Title: PLA2G4A Cytosolic phospholipase A2 in Bos taurus [A4IFJ5]

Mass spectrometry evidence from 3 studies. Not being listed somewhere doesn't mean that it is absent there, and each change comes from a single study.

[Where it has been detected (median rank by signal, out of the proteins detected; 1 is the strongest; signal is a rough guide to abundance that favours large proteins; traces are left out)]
- endometrial epithelial cells  #920 of 1700 (1 study)
- kidney  #1700 of 5200 (1 study)
- granulosa cells  #2500 of 4100 (1 study)